Glycine max LOC100781806 (UDP-glucose 4-epimerase) [A0A0R0ILV6]

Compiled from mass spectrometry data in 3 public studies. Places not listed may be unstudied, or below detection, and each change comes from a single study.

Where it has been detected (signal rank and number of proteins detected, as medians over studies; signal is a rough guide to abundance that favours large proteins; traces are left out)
- tofu — no. 520 of 1300 (1 study)
- seed — no. 870 of 3500 (1 study)
- alternative protein food — no. 2300 of 4300 (1 study)